== PDLIM3, PDZ and LIM domain protein 3 in Bos taurus ==

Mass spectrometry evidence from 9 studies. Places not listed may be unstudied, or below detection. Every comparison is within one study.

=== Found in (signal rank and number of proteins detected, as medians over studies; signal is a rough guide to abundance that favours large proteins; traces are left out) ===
- skeletal muscle [no. 90 of 580 (2 studies, 85 to 94)]
- longissimus thoracis muscle [no. 120 of 600 (1 study)]
- testis [no. 610 of 4400 (1 study)]
- granulosa cells [no. 670 of 4100 (1 study)]
- corpus luteum [no. 1100 of 1700 (1 study)]
- myoblasts [no. 2600 of 4800 (1 study)]
- arcuate nucleus [no. 2500 of 4300 (1 study)]

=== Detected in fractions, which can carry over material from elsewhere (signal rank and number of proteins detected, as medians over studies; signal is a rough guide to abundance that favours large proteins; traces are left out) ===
- ovarian medulla, decellularized extracellular matrix [no. 200 of 2200 (1 study)]
- ovarian cortex, decellularized extracellular matrix [no. 210 of 1900 (1 study)]
- oviduct, decellularized extracellular matrix [no. 240 of 2500 (1 study)]

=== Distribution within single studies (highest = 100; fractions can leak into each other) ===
- ovarian medulla decellularized extracellular matrix 100, ovarian cortex decellularized extracellular matrix 85, oviduct decellularized extracellular matrix 71, endometrium decellularized extracellular matrix 4

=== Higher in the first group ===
- conventional differentiation medium vs undifferentiated myoblasts in myoblast medium, in primary bovine myoblast lines derived from skeletal muscle and expanded in culture: 2.8-fold (n=2)

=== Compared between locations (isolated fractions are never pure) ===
- endometrium vs oviduct, in Bos taurus decellularized extracellular matrix: 15-fold lower (n=10)